# SCO1530 HIT domain-containing protein, Streptomyces coelicolor

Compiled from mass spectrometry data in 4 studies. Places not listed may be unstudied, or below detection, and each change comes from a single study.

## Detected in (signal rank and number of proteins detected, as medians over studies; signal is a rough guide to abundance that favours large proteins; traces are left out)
* cultured cells  no. 1100 of 1900 (3 studies, 610 to 1100)

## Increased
* strain 2H1I vs wild type — Streptomyces coelicolor colonies grown on SFM agar — 2.1x (n=3)
* strain 9H1A vs wild type — Streptomyces coelicolor colonies grown on SFM agar — 1.7x (n=3)